NCU02813 Eukaryotic translation initiation factor 3 subunit M, Neurospora crassa [Q7SEK1]

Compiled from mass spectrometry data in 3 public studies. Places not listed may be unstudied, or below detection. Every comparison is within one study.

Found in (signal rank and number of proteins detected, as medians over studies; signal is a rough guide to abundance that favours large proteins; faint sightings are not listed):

mycelium | no. 420 of 3600 (1 study)
conidia | no. 550 of 3600 (1 study)
cultured cells | no. 530 of 3200 (2 studies, 420 to 630)